**Chlamydomonas reinhardtii RSP3, Flagellar radial spoke protein 3**

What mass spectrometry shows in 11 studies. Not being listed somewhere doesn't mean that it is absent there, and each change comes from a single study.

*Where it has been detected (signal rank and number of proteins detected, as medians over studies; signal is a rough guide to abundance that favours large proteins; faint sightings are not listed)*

- cultured cells	#1700 of 3500 (8 studies, middle half 1600 to 1800)

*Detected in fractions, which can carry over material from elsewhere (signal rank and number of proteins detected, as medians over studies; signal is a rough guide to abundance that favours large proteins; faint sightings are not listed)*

- cilia	#53 of 1000 (2 studies, 42 to 64)
- cultured cells, cilia	#100 of 820 (1 study)